Title: Bacillus subtilis Uncharacterized protein YwhD (ywhD)

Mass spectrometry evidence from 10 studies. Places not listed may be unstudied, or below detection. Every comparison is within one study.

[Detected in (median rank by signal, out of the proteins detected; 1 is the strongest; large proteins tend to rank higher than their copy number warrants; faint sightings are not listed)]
- cultured cells	no. 390 of 1700 (7 studies, 340 to 600)
- pellicle biofilm	no. 740 of 2500 (1 study)
- spores and germinating cells	no. 680 of 1500 (1 study)
- spores	no. 940 of 1800 (1 study)

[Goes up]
- Bacillus subtilis cultures grown in LB medium at 37 °C | 30 min at 54 °C vs before heat shock, wild type | 1.6× (n=3)
- Bacillus subtilis cultures grown in LB medium at 37 °C | 30 min at 54 °C vs before heat shock, ymcA deletion | 1.7× (n=3)